# Chlamydomonas reinhardtii CPKG1, cGMP-dependent protein kinase

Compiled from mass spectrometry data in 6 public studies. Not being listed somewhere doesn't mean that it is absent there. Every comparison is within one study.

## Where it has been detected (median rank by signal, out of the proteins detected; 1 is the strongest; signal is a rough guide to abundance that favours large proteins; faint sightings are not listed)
- cultured cells: #2100 of 4500 (2 studies, 970 to 3300)

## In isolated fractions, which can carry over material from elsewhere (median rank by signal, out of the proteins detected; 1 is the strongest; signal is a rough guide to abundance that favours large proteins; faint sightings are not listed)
- cultured cells, extracellular vesicles: #38 of 1400 (1 study)
- cultured cells, cilia: #29 of 820 (1 study)
- flagella, membrane and matrix: #30 of 560 (1 study)
- cultured cells, membranes: #360 of 1800 (1 study)